vgrG1c – Type VI secretion system spike protein VgrG1c, Pseudomonas aeruginosa

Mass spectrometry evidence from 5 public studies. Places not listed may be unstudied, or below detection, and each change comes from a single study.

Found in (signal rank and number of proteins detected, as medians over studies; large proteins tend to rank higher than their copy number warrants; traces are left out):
* cultured cells (Pseudomonas aeruginosa with Pseudomonas phage WCHPA-P1): no. 1600 of 3400 (1 study)
* cultured cells (Pseudomonas aeruginosa with Pseudomonas phage phiKZ): no. 1800 of 3300 (1 study)
* cultured cells: no. 2100 of 3800 (3 studies, 1600 to 2600)

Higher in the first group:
* Pseudomonas aeruginosa clinical isolate LESB58 grown in cation-adjusted Mueller-Hinton broth; carbenicillin (4 h) vs untreated 4 h control: 15x (n=4)
* Pseudomonas aeruginosa clinical isolate LESB58 grown in cation-adjusted Mueller-Hinton broth; piperacillin (4 h) vs untreated 4 h control: 1.9x (n=4)
* Pseudomonas aeruginosa clinical isolate LESlike1 grown in cation-adjusted Mueller-Hinton broth; carbenicillin (4 h) vs untreated 4 h control: 35x (n=4)